**Macaca mulatta Carboxymethylenebutenolidase homolog (CMBL)**

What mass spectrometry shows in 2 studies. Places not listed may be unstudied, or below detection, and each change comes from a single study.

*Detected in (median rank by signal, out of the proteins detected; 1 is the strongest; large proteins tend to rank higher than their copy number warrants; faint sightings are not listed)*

* kidney  #210 of 5900 (1 study)
* adrenal gland  #350 of 7100 (1 study)
* pancreas  #370 of 5300 (1 study)
* duodenum  #420 of 5900 (1 study)
* skeletal muscle  #290 of 2000 (1 study)
* fallopian tube  #630 of 6400 (1 study)
* stomach  #760 of 6600 (1 study)
* uterus  #800 of 4800 (1 study)
* skin of back  #880 of 5300 (1 study)
* ileocecum  #920 of 5300 (1 study)
* aortic arch  #890 of 4800 (1 study)
* seminal plasma  #550 of 1600 (1 study)
* heart  #810 of 3300 (1 study)
* pituitary gland  #1300 of 7200 (1 study)
* thyroid gland  #1100 of 5000 (1 study)
* facial skin  #980 of 3400 (1 study)
* ovary  #1100 of 4400 (1 study)
* carotid artery  #1300 of 4500 (1 study)
* cecum  #1700 of 6500 (1 study)
* hippocampus  #1600 of 5800 (1 study)
* frontal pole  #1900 of 6000 (1 study)
* superior temporal gyrus  #1900 of 6000 (1 study)
* hypothalamus  #1900 of 6100 (1 study)
* thymus  #2100 of 6800 (1 study)
* femoral vein  #1500 of 3300 (1 study)
* spleen  #2400 of 6400 (1 study)
* femoral artery  #1900 of 3500 (1 study)
* supramarginal gyrus  #2700 of 6200 (1 study)
* lung  #2900 of 6200 (1 study)